Mus musculus Ppp3cc, Serine/threonine-protein phosphatase 2B catalytic subunit gamma isoform

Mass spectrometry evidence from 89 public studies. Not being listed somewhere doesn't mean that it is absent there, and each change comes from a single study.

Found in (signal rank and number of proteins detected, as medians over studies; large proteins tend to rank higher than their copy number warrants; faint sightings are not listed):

- sperm: #580 of 4200 (3 studies, 420 to 1100)
- round spermatids: #1300 of 6100 (2 studies, 1200 to 1400)
- testis: #1300 of 5200 (7 studies, 1000 to 2200)
- CD4+ T cells: #2500 of 7500 (2 studies, 610 to 4400)
- retina: #2000 of 4600 (8 studies, middle half 1200 to 2100)
- granulosa cells: #1600 of 3200 (1 study)
- neural retina: #2300 of 6200 (2 studies, 1700 to 2900)
- cerebellum: #2600 of 6300 (2 studies, 890 to 4300)
- quadriceps muscle: #2300 of 4000 (1 study)
- striatum: #3200 of 7200 (4 studies, 200 to 4300)
- soleus muscle: #3000 of 4800 (1 study)
- cortical neurons: #3200 of 5400 (1 study)
- Th17 cells: #3400 of 6000 (1 study)
- hypothalamus: #3500 of 6300 (3 studies, 3300 to 5000)
- hippocampus: #3700 of 6600 (7 studies, 200 to 4500)
- cerebral cortex: #3800 of 7000 (5 studies, 2900 to 5000)
- naive CD4+ T cells: #3100 of 4500 (1 study)
- Th2 cells: #3900 of 7200 (2 studies, 2900 to 4900)
- heart: #3200 of 4800 (3 studies, 2900 to 3300)
- CD8 T cells: #3900 of 6900 (5 studies, 1700 to 4600)
- T cells: #4100 of 7400 (1 study)
- brain: #4100 of 7500 (11 studies, middle half 3600 to 4600)
- heart left ventricle: #3500 of 5100 (1 study)
- mammary xenograft tumor (Homo sapiens with Mus musculus): #4500 of 8100 (1 study)
- prefrontal cortex: #4000 of 6200 (1 study)
- NIH-3T3 cells: #3900 of 5700 (1 study)
- cytotoxic T cells: #4300 of 6700 (4 studies, 4200 to 4400)
- thalamus: #5200 of 8800 (1 study)
- lymph node T cells: #4700 of 7000 (1 study)
- primary neurons: #5500 of 9200 (1 study)
- dorsal root ganglion: #5900 of 8800 (2 studies, 5300 to 6500)

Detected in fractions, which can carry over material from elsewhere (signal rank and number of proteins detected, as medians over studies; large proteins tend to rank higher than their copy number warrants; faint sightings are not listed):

- striatum, synaptosomes: #230 of 7800 (1 study)
- hippocampus, soluble fraction: #200 of 1500 (1 study)

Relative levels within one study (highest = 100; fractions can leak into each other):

- olfactory bulb 100, frontal cortex 56, hippocampus 49, septum 38, down to tectum 32

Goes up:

- MYCi361 vs untreated, both activated — primary B cells from mouse lymph nodes — 1.9x (n=3)
- TLR9 ligand added vs none, in wild-type B cells stimulated with anti-IgM and anti-CD40 — splenic CD23+ B cells from mice, purified and stimulated in vitro — 1.7x (n=4)
- TLR9 ligand added vs none, in Rock1 knockout B cells stimulated with anti-IgM and anti-CD40 — splenic CD23+ B cells from mice, purified and stimulated in vitro — 1.8x (n=4)
- 50 nM rapamycin (40 h) vs DMSO in Ctu1 knockout cells — mouse EPP2 pancreatic cancer cells with doxycycline-induced Cas9 — 1.7x (n=5)
- type 2 diabetes (DMSO vehicle) vs healthy control — hippocampus of adult mice — quantified only in diabetic DMSO (n=4)
- zygotene vs leptotene spermatocytes — sorted male germ cells from mouse testis — 2x (n=3)

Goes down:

- activated vs naive — primary B cells from mouse lymph nodes — 1.9x (n=3)
- anti-IgM (40 h) vs naive — B cells purified from lymph nodes of adult C57BL/6 mice — 1.9x (n=3)
- anti-IgM + anti-CD40 (40 h) vs naive — B cells purified from lymph nodes of adult C57BL/6 mice — 2.1x (n=3)
- anti-IgM + anti-CD40 + IL-4 (40 h) vs naive — B cells purified from lymph nodes of adult C57BL/6 mice — 1.7x (n=3)
- CD3/CD28 activation for 24 h vs non-stimulated, empty vector — primary CD4+ T cells from mice transduced with an empty vector — 1.6x (n=4)
- heterozygous Chchd10 mutant knock-in vs wild type — heart tissue of mice — 1.4x (n=4)
- Rbm20 R636Q knock-in vs wild type — NP-40 soluble fraction of left ventricles of 14-17 week old mice — 1.3x (n=6)
- 450 mOsm/l medium vs 350 mOsm/l control, both at 37 °C — quiescent primary lung fibroblasts from mice, grown to confluence in culture — 1.4x (n=2)
- Pkp2 conditional knockout vs control — right ventricle of mice — 1.6x (n=5)
- early pachytene vs zygotene spermatocytes — sorted male germ cells from mouse testis — 1.9x (n=3)
- Mov10l1 conditional knockout vs littermate control — testes of adult mice — 2.5x (n=5)

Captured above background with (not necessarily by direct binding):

- microcystin-LR beads vs empty beads, double knockout cells — microcystin-LR bead pull-downs from mouse embryonic fibroblasts — 2.8x (n=3)
- Homer1 intrabody-TurboID vs control TurboID — biotinylated proteins captured from hippocampal CA1 pyramidal neurons of mice — 5x (n=4)

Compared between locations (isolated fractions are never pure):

- cerebellum vs frontal cortex — Mus musculus — 1.7x lower (n=8)
- kidney vs brain — Mus musculus — 4.2x lower (n=2)
- liver vs brain — Mus musculus — 4.4x lower (n=2)

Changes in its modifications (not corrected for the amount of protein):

- S462 phosphorylation (P48455): high KCl (56 mM, 5 min) vs low KCl (5.6 mM, 5 min) — cultured hippocampal neurons from mouse embryos (DIV21) — 1.3x higher (n=4)